**C4B63_25g312 Proteasome subunit alpha type in Trypanosoma cruzi**

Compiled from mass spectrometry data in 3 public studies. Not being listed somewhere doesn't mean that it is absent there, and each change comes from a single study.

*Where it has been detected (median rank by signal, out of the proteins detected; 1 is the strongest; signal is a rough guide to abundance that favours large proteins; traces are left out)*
  cultured cells (Trypanosoma cruzi with Rattus norvegicus): rank 410 of 3100 (1 study)
  cultured cells: rank 420 of 3200 (1 study)
  trypomastigotes: rank 450 of 2300 (1 study)

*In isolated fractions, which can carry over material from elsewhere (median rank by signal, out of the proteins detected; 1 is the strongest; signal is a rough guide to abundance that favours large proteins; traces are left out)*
  cultured cells, soluble fraction: rank 530 of 2000 (1 study)